**Effect of YME1L knockdown on the mitochondrial proteome of wild-type HEK293 cells**

Wild-type HEK293 cells were treated with siRNA against YME1L or with a control siRNA, and the proteins of isolated mitochondria were compared by label-free mass spectrometry. YME1L is an ATP-dependent protease that sits in the inner membrane with its active site facing the intermembrane space. It degrades misfolded and short-lived proteins of the inner membrane and intermembrane space.

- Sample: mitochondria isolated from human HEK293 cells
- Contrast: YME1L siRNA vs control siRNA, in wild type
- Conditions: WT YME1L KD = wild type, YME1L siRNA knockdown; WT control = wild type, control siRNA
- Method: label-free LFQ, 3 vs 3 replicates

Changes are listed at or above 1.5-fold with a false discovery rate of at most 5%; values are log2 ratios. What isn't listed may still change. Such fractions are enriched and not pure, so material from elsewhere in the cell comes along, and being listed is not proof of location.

Of 3146 proteins tested, 66 were higher and 17 lower in “WT YME1L KD” than in “WT control”.

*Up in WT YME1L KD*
PRELID1 (PRELI domain-containing protein 1, mitochondrial): +2.6, 3/3 agree; TMEM242 (Transmembrane protein 242): +2.4, 3/3 agree; STARD7 (StAR-related lipid transfer protein 7, mitochondrial): +2.0, 3/3 agree; PRELID3B (PRELI domain containing protein 3B): +1.9, 3/3 agree; MPV17L2 (Mpv17-like protein 2): +1.9, 3/3 agree; SLC25A28 (Mitoferrin-2): +1.4, 3/3 agree; ROMO1 (Reactive oxygen species modulator 1): +1.3, 3/3 agree; SLC25A32 (Solute carrier family 25 member 32): +1.2, 3/3 agree; SLC25A38 (Mitochondrial glycine transporter): +1.2, 3/3 agree; HIGD1A (HIG1 domain family member 1A, mitochondrial): +1.2, 3/3 agree; TOR3A (Torsin-3A): +1.1, 3/3 agree; APOOL (MICOS complex subunit MIC27): +1.0, 3/3 agree; TOP2B (DNA topoisomerase 2-beta): +1.0, 3/3 agree; SMIM26 (Small integral membrane protein 26): +1.0, 3/3 agree.
TIMM17A (Mitochondrial import inner membrane translocase subunit Tim17-A): +1.0, 3/3 agree; TPD52L2 (Tumor protein D54): +1.0, 3/3 agree; TIMM23/TIMM23B (Mitochondrial import inner membrane translocase subunit Tim23): +0.9, 3/3 agree; UQCC6 (Ubiquinol-cytochrome c reductase complex assembly factor 6): +0.9, 3/3 agree; OCIAD2 (OCIA domain-containing protein 2): +0.9, 3/3 agree; HTD2 (Hydroxyacyl-thioester dehydratase type 2, mitochondrial): +0.9, 3/3 agree; RBM3 (RNA-binding protein 3): +0.9, 3/3 agree; RIDA (2-iminobutanoate/2-iminopropanoate deaminase): +0.9, 3/3 agree; HNRNPAB (Heterogeneous nuclear ribonucleoprotein A/B): +0.8, 3/3 agree; NDUFB1 (NADH dehydrogenase [ubiquinone] 1 beta subcomplex subunit 1): +0.8, 3/3 agree; MACROH2A1 (Core histone macro-H2A.1): +0.8, 3/3 agree; GLYR1 (Cytokine-like nuclear factor N-PAC): +0.8, 3/3 agree; H3C15 (Histone H3.2): +0.8, 3/3 agree; PRPF19 (Pre-mRNA-processing factor 19): +0.8, 3/3 agree.
SMARCA5 (SWI/SNF-related matrix-associated actin-dependent regulator of chromatin subfamily A member 5): +0.8, 3/3 agree; PDSS2 (All trans-polyprenyl-diphosphate synthase PDSS2): +0.8, 3/3 agree; MDC1 (Mediator of DNA damage checkpoint protein 1): +0.8, 3/3 agree; HMGA1 (High mobility group protein HMG-I/HMG-Y): +0.8, 3/3 agree; ANGEL2 (Protein angel homolog 2): +0.8, 3/3 agree; SMARCC1 (SWI/SNF complex subunit SMARCC1): +0.8, 3/3 agree; GPX1 (Glutathione peroxidase 1): +0.7, 3/3 agree; MTA1 (Metastasis-associated protein MTA1): +0.7, 3/3 agree; GDAP1 (Ganglioside-induced differentiation-associated protein 1): +0.7, 3/3 agree; LMNB1 (Lamin-B1): +0.7, 3/3 agree; ALDH1L2 (Mitochondrial 10-formyltetrahydrofolate dehydrogenase): +0.7, 3/3 agree; ATPAF2 (ATP synthase mitochondrial F1 complex assembly factor 2): +0.7, 3/3 agree; DDX17 (Probable ATP-dependent RNA helicase DDX17): +0.7, 3/3 agree; GPT2 (Alanine aminotransferase 2): +0.7, 3/3 agree.
ACP1 (Low molecular weight phosphotyrosine protein phosphatase): +0.7, 3/3 agree; ADAR (Double-stranded RNA-specific adenosine deaminase): +0.7, 3/3 agree; HEBP1 (Heme-binding protein 1): +0.7, 3/3 agree; MICU1 (Calcium uptake protein 1, mitochondrial): +0.7, 3/3 agree; KHDRBS1 (KH domain-containing, RNA-binding, signal transduction-associated protein 1): +0.7, 3/3 agree; COA1 (Cytochrome c oxidase assembly factor 1 homolog): +0.7, 3/3 agree; HDDC2 (5'-deoxynucleotidase HDDC2): +0.7, 3/3 agree; AFG1L (AFG1-like ATPase): +0.7, 3/3 agree; NUMA1 (Nuclear mitotic apparatus protein 1): +0.7, 3/3 agree; MATR3 (Matrin-3): +0.7, 3/3 agree; SLC35A4 (SLC35A4 upstream open reading frame protein): +0.7, 3/3 agree; SMIM12 (Small integral membrane protein 12): +0.7, 3/3 agree; MYBBP1A (Myb-binding protein 1A): +0.7, 3/3 agree; CCDC127 (Coiled-coil domain-containing protein 127): +0.7, 3/3 agree.
MTFP1 (Mitochondrial fission process protein 1): +0.6, 3/3 agree; TIMM8B (Mitochondrial import inner membrane translocase subunit Tim8 B): +0.6, 3/3 agree; KHSRP (Far upstream element-binding protein 2): +0.6, 3/3 agree; LMNA (Prelamin-A/C): +0.6, 3/3 agree; LETMD1 (LETM1 domain-containing protein 1): +0.6, 3/3 agree; MIGA1 (Mitoguardin 1): +0.6, 3/3 agree; SNRNP200 (U5 small nuclear ribonucleoprotein 200 kDa helicase): +0.6, 3/3 agree; OCIAD1 (OCIA domain-containing protein 1): +0.6, 3/3 agree; SH3GLB1 (Endophilin-B1): +0.6, 3/3 agree; MICU2 (Calcium uptake protein 2, mitochondrial): +0.6, 3/3 agree.

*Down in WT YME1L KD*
SLC6A6 (Sodium- and chloride-dependent taurine transporter): -1.5, 3/3 agree; YME1L1 (ATP-dependent zinc metalloprotease YME1L1): -1.2, 3/3 agree; GUSB (Beta-glucuronidase): -1.2, 3/3 agree; MSMO1 (Methylsterol monooxygenase 1): -1.2, 2/2 agree; GOLGA4 (Golgin subfamily A member 4): -1.1, 3/3 agree; ADGRE5 (Adhesion G protein-coupled receptor E5): -1.0, 3/3 agree; UNC93B1 (Protein unc-93 homolog B1): -0.8, 2/2 agree; ITGA6 (Integrin alpha-6): -0.8, 3/3 agree; SORBS3 (Vinexin): -0.8, 3/3 agree; TBC1D10B (TBC1 domain family member 10B): -0.8, 3/3 agree; ZFPL1 (Zinc finger protein-like 1): -0.7, 3/3 agree; PPP1R12A (Protein phosphatase 1 regulatory subunit 12A): -0.7, 3/3 agree; LRPAP1 (Alpha-2-macroglobulin receptor-associated protein): -0.7, 3/3 agree; TMEM165 (Putative divalent cation/proton antiporter TMEM165): -0.7, 3/3 agree; FTH1 (Ferritin heavy chain): -0.6, 3/3 agree; REEP5 (Receptor expression-enhancing protein 5): -0.6, 3/3 agree; GNG5 (Guanine nucleotide-binding protein G(I)/G(S)/G(O) subunit gamma-5): -0.6, 3/3 agree.

The largest increases are in established YME1L substrates: the PRELID1 and PRELID3B lipid-transfer proteins, STARD7, TIMM17A and TIMM23, ROMO1, MPV17L2 and several mitochondrial carriers. These are proteins that accumulate when the protease is depleted. Some nuclear proteins, including histones, TOP2B and SMARCA5, are also higher, which more likely reflects uneven nuclear carryover into the crude mitochondrial fraction than an effect on mitochondria.